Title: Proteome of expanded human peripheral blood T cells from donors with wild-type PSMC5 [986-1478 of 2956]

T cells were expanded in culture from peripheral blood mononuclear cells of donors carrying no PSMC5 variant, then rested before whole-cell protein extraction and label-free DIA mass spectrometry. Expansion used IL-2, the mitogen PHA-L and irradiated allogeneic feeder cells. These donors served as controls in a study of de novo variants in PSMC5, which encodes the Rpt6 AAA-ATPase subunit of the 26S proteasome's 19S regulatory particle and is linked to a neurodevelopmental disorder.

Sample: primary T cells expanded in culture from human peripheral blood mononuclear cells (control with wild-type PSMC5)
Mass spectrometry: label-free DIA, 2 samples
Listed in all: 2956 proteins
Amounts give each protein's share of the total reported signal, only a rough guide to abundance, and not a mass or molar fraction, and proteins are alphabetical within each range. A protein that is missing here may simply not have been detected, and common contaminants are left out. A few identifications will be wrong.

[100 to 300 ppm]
ACTN1 [P12814]; ACTR1B [P42025]; ACYP1 [P07311]; ADA2 [Q9NZK5]; ADAR [P55265]; ADSL [P30566]; AP2M1 [Q96CW1]; APOBEC3G [Q9HC16]; APOBR [Q0VD83]; ATOX1 [O00244]; ATP5MK [Q96IX5]; BAG6 [P46379]; CD47 [Q08722]; COPS3 [Q9UNS2]; COPS6 [Q7L5N1]; CRYZ [Q08257]; CSDE1 [O75534]; CSNK2B [P67870]; CTPS1 [P17812]; CTSA [P10619]; DARS1 [P14868]; DCTPP1 [Q9H773]; DCXR [Q7Z4W1]; DGKA [P23743]; DIABLO [Q9NR28]; DOCK2 [Q92608]; DOCK8 [Q8NF50]; DTYMK [P23919].
DYNC1I2 [Q13409]; EIF3G [O75821]; EIF3J [O75822]; EPS15 [P42566]; FKBP2 [P26885]; FTL [P02792]; GAR1 [Q9NY12]; GYG1 [P46976]; HAT1 [O14929]; HLA-DQB1 [P01920]; HMGB1 [P09429]; HSP90AA4P [Q58FG1]; IARS1 [P41252]; IFT25 [Q9Y547]; ILKAP [Q9H0C8]; ISG15 [P05161]; ISOC1 [Q96CN7]; ITGB1 [P05556]; KYAT3 [Q6YP21]; LGALS3BP [Q08380]; LRPPRC [P42704]; MAP2K1 [Q02750]; MAP2K2 [P36507]; MTHFD2 [P13995]; MYADM [Q96S97]; MYG1 [Q9HB07]; NCBP2 [P52298]; NDUFA8 [P51970].
NSF [P46459]; NUBP1 [P53384]; NUDCD1 [Q96RS6]; NUDCD2 [Q8WVJ2]; NUMA1 [Q14980]; NUP155 [O75694]; NUP54 [Q7Z3B4]; NUP93 [Q8N1F7]; PARP1 [P09874]; PFDN5 [Q99471]; PGAM5 [Q96HS1]; PGM1 [P36871]; PHF5A [Q7RTV0]; PMPCB [O75439]; PMVK [Q15126]; POLR2C [P19387]; PPIL1 [Q9Y3C6]; PPP1CB [P62140]; PPP1R18 [Q6NYC8]; PPP3CA [Q08209]; PPP4C [P60510]; PQBP1 [O60828]; PRPS2 [P11908]; PSMC1 [P62191]; PSMF1 [Q92530]; QNG1 [Q5T6V5]; RAB1B [Q9H0U4]; RAC1 [P63000].
RAE1 [P78406]; RANBP3 [Q9H6Z4]; RAP1GDS1 [P52306]; RCC1 [P18754]; RFC2 [P35250]; RGS10 [O43665]; RHOF [Q9HBH0]; RHOG [P84095]; RNASET2 [O00584]; RPL24 [P83731]; RRBP1 [Q9P2E9]; SAA4 [P35542]; SAR1A [Q9NR31]; SCAMP2 [O15127]; SCP2 [P22307]; SDHB [P21912]; SEC23A [Q15436]; SERPINB6 [P35237]; SH3BP1 [Q9Y3L3]; SKAP1 [Q86WV1]; SKIC8 [Q9GZS3]; SMARCE1 [Q969G3]; SMU1 [Q2TAY7]; SRP72 [O76094]; SRRM1 [Q8IYB3]; SRSF11 [Q05519]; SRSF9 [Q13242]; STRN [O43815].
STXBP2 [Q15833]; SUN2 [Q9UH99]; TCEA1 [P23193]; TCERG1 [O14776]; TERF2IP [Q9NYB0]; TFG [Q92734]; THYN1 [Q9P016]; TIAL1 [Q01085]; TIMM13 [Q9Y5L4]; TMED9 [Q9BVK6]; TOMM40 [O96008]; TPD52 [P55327]; TPD52L2 [O43399]; TRAT1 [Q6PIZ9]; TSTD1 [Q8NFU3]; TTC1 [Q99614]; TTLL12 [Q14166]; TYMP [P19971]; UBA3 [Q8TBC4]; UBR7 [Q8N806]; UBTF [P17480]; UBXN1 [Q04323]; UCHL3 [P15374]; UROD [P06132]; VARS1 [P26640]; VPS4B [O75351]; XPNPEP1 [Q9NQW7]; ZC3HAV1 [Q7Z2W4].

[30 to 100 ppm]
AAGAB [Q6PD74]; ABI3 [Q9P2A4]; ACADSB [P45954]; ACBD3 [Q9H3P7]; ACOT13 [Q9NPJ3]; ACOT9 [Q9Y305]; ADA [P00813]; ADI1 [Q9BV57]; ADK [P55263]; ADPRS [Q9NX46]; ADRM1 [Q16186]; AGPS [O00116]; AK3 [Q9UIJ7]; ALDH18A1 [P54886]; AP1G1 [O43747]; AP1G2 [O75843]; AP2A1 [O95782]; AP3B1 [O00203]; APEX1 [P27695].
APIP [Q96GX9]; APOL2 [Q9BQE5]; ARHGAP30 [Q7Z6I6]; ARHGAP45 [Q92619]; ARL2 [P36404]; ARL2BP [Q9Y2Y0]; ARL6IP4 [Q66PJ3]; ARMT1 [Q9H993]; ARSA [P15289]; ASF1A [Q9Y294]; ASF1B [Q9NVP2]; ASMTL [O95671]; ATAD3A [Q9NVI7]; ATP6V0D1 [P61421]; ATP6V1C1 [P21283]; ATP6V1G1 [O75348]; BABAM2 [Q9NXR7]; BAG2 [O95816]; BCAS2 [O75934].
BDH1 [Q02338]; BID [P55957]; BLOC1S1 [P78537]; C11orf54 [Q9H0W9]; CAD [P27708]; CALU [O43852]; CASP8 [Q14790]; CBL [P22681]; CBR3 [O75828]; CD247 [P20963]; CD3G [P09693]; CD4 [P01730]; CD8A [P01732]; CD99 [P14209]; CDK5RAP3 [Q96JB5]; CHCHD3 [Q9NX63]; CHERP [Q8IWX8]; CHMP4A [Q9BY43]; CHORDC1 [Q9UHD1].
CIAO1 [O76071]; CIAPIN1 [Q6FI81]; CIRBP [Q14011]; CLINT1 [Q14677]; CLNS1A [P54105]; CNOT1 [A5YKK6]; CNPY4 [Q8N129]; COA6 [Q5JTJ3]; COPG2 [Q9UBF2]; COPS5 [Q92905]; COPS8 [Q99627]; CPSF2 [Q9P2I0]; CPSF6 [Q16630]; CPSF7 [Q8N684]; CRYBG1 [Q9Y4K1]; CSRP1 [P21291]; CSTF1 [Q05048]; CTSH [P09668]; CYB5R3 [P00387].
DCUN1D1 [Q96GG9]; DNAJA2 [O60884]; DNAJB1 [P25685]; DNAJB11 [Q9UBS4]; DNAJC9 [Q8WXX5]; DPM1 [O60762]; DPP7 [Q9UHL4]; DRAP1 [Q14919]; DTD1 [Q8TEA8]; DYNC1H1 [Q14204]; ECHDC1 [Q9NTX5]; EDC4 [Q6P2E9]; EDF1 [O60869]; EIF2B1 [Q14232]; EIF2B3 [Q9NR50]; EIF2S2 [P20042]; EIF5 [P55010]; ENTPD1 [P49961]; EPB41 [P11171].
ERAP2 [Q6P179]; FAM107B [Q9H098]; FAM120A [Q9NZB2]; FGD3 [Q5JSP0]; FGFR1OP2 [Q9NVK5]; FIS1 [Q9Y3D6]; FKBP8 [Q14318]; FLNB [O75369]; FNTA [P49354]; FTO [Q9C0B1]; FUBP3 [Q96I24]; GATD1 [Q8NB37]; GBP1 [P32455]; GBP5 [Q96PP8]; GCLM [P48507]; GET4 [Q7L5D6]; GLA [P06280]; GMIP [Q9P107]; GMPPA [Q96IJ6].
GMPR2 [Q9P2T1]; GNPDA1 [P46926]; GNS [P15586]; GON7 [Q9BXV9]; GPS1 [Q13098]; GPX1 [P07203]; GRWD1 [Q9BQ67]; GSDMD [P57764]; GSPT1 [P15170]; GTF2I [P78347]; H1-10 [Q92522]; HAGH [Q16775]; HGS [O14964]; HMOX2 [P30519]; HNRNPDL [O14979]; HSD17B4 [P51659]; HSPBP1 [Q9NZL4]; IARS2 [Q9NSE4]; IDE [P14735].
IDI1 [Q13907]; IFI16 [Q16666]; IGBP1 [P78318]; IKZF1 [Q13422]; INPP5D [Q92835]; IPO9 [Q96P70]; ISG20 [Q96AZ6]; IST1 [P53990]; ITGB7 [P26010]; KIF2A [O00139]; KPNA2 [P52292]; KPNA4 [O00629]; LAMTOR2 [Q9Y2Q5]; LAMTOR3 [Q9UHA4]; LAMTOR5 [O43504]; LANCL1 [O43813]; LBH [Q53QV2]; LMAN1 [P49257]; LNPEP [Q9UIQ6].
LRBA [P50851]; LZIC [Q8WZA0]; MAP2K3 [P46734]; MAPK1 [P28482]; MAPK14 [Q16539]; MAPK3 [P27361]; MCCC2 [Q9HCC0]; MCTS1 [Q9ULC4]; MEMO1 [Q9Y316]; METAP1 [P53582]; MOB3A [Q96BX8]; MPST [P25325]; MRI1 [Q9BV20]; MRPL12 [P52815]; MSH2 [P43246]; MSI2 [Q96DH6]; MTA2 [O94776]; MVD [P53602]; MZT1 [Q08AG7].
NCBP1 [Q09161]; NCKAP1L [P55160]; NCOA5 [Q9HCD5]; NDRG3 [Q9UGV2]; NDUFB1 [O75438]; NDUFB10 [O96000]; NDUFB11 [Q9NX14]; NDUFB4 [O95168]; NDUFS6 [O75380]; NDUFV1 [P49821]; NDUFV2 [P19404]; NFATC2 [Q13469]; NFYC [Q13952]; NIBAN2 [Q96TA1]; NIT2 [Q9NQR4]; NOLC1 [Q14978]; NRDC [O43847]; NSUN2 [Q08J23]; NT5DC1 [Q5TFE4].
NUBP2 [Q9Y5Y2]; NUCB1 [Q02818]; NUCB2 [P80303]; NUP107 [P57740]; NUP160 [Q12769]; NUP210 [Q8TEM1]; NUP35 [Q8NFH5]; NUP37 [Q8NFH4]; NUP43 [Q8NFH3]; NUP50 [Q9UKX7]; NUP98 [P52948]; OCIAD1 [Q9NX40]; OGFR [Q9NZT2]; OSBPL3 [Q9H4L5]; PAAF1 [Q9BRP4]; PARVG [Q9HBI0]; PDAP1 [Q13442]; PDLIM2 [Q96JY6]; PEA15 [Q15121].
PEF1 [Q9UBV8]; PGRMC1 [O00264]; PGRMC2 [O15173]; PHPT1 [Q9NRX4]; PIK3R1 [P27986]; PITHD1 [Q9GZP4]; PITPNB [P48739]; PKN1 [Q16512]; PLAA [Q9Y263]; PLP2 [Q04941]; PNN [Q9H307]; PNPO [Q9NVS9]; POLR2E [P19388]; POLR2H [P52434]; POLR2I [P36954]; PPA2 [Q9H2U2]; PPIH [O43447]; PPIL3 [Q9H2H8]; PPM1A [P35813].
PPP3CB [P16298]; PPP3R1 [P63098]; PPP5C [P53041]; PRCP [P42785]; PRKAR2A [P13861]; PRKDC [P78527]; PRMT5 [O14744]; PRP4K [Q13523]; PRPF38A [Q8NAV1]; PRPF4 [O43172]; PRPF40A [O75400]; PRPS1 [P60891]; PSMB7 [Q99436]; PSMD3 [O43242]; PSMG1 [O95456]; PTBP3 [O95758]; PURA [Q00577]; RAB10 [P61026]; RAB14 [P61106].
RAB18 [Q9NP72]; RAB6A [P20340]; RABIF [P47224]; RAD50 [Q92878]; RAP2B [P61225]; RASSF2 [P50749]; RAVER1 [Q8IY67]; RBM25 [P49756]; RELA [Q04206]; REXO2 [Q9Y3B8]; RFC5 [P40937]; RGS19 [P49795]; RIC8A [Q9NPQ8]; RIPOR2 [Q9Y4F9]; RNASEH2A [O75792]; RNASEH2C [Q8TDP1]; RNF213 [Q63HN8]; RPL14 [P50914]; RPL32 [P62910].
RPL35 [P42766]; RPL37A [P61513]; RPL38 [P63173]; RPL7A [P62424]; RPRD1B [Q9NQG5]; RPS27 [P42677]; RPS6KA3 [P51812]; RRM1 [P23921]; RTCA [O00442]; RTF1 [Q92541]; SAMM50 [Q9Y512]; SAP30BP [Q9UHR5]; SART3 [Q15020]; SCAMP3 [O14828]; SCPEP1 [Q9HB40]; SEC11A [P67812]; SEC31A [O94979]; SEC61B [P60468]; SEH1L [Q96EE3].
SEPTIN11 [Q9NVA2]; SEPTIN8 [Q92599]; SERBP1 [Q8NC51]; SF3A2 [Q15428]; SF3B1 [O75533]; SFXN3 [Q9BWM7]; SGTB [Q96EQ0]; SHMT1 [P34896]; SLC25A12 [O75746]; SLC2A3 [P11169]; SLFN5 [Q08AF3]; SMARCC2 [Q8TAQ2]; SMC3 [Q9UQE7]; SNAP29 [O95721]; SNX12 [Q9UMY4]; SNX3 [O60493]; SNX5 [Q9Y5X3]; SNX6 [Q9UNH7]; SP100 [P23497].
SPOCK2 [Q92563]; SQSTM1 [Q13501]; SRP54 [P61011]; SRP68 [Q9UHB9]; STAT5B [P51692]; STIM1 [Q13586]; STK26 [Q9P289]; STK39 [Q9UEW8]; SUCLA2 [Q9P2R7]; SUCLG1 [P53597]; SUMF2 [Q8NBJ7]; TBL1XR1 [Q9BZK7]; THEMIS [Q8N1K5]; THOC6 [Q86W42]; THOP1 [P52888]; TIMM50 [Q3ZCQ8]; TIMM9 [Q9Y5J7]; TIPRL [O75663]; TOR1A [O14656].
TRAF3IP3 [Q9Y228]; TRIM21 [P19474]; TRIP13 [Q15645]; TXNDC12 [O95881]; UBA5 [Q9GZZ9]; UBA6 [A0AVT1]; UBE2G2 [P60604]; UBE2Z [Q9H832]; UBQLN2 [Q9UHD9]; UBXN4 [Q92575]; UBXN6 [Q9BZV1]; UMPS [P11172]; UNC13D [Q70J99]; UNC45A [Q9H3U1]; UPP1 [Q16831]; USP15 [Q9Y4E8]; VAMP8 [Q9BV40]; VBP1 [P61758]; VPS25 [Q9BRG1].
VPS26A [O75436]; VPS26B [Q4G0F5]; VTA1 [Q9NP79]; WASF2 [Q9Y6W5]; WDR12 [Q9GZL7]; WDR5 [P61964]; WDR77 [Q9BQA1]; WDR82 [Q6UXN9]; XPO7 [Q9UIA9]; XPOT [O43592]; XRN2 [Q9H0D6].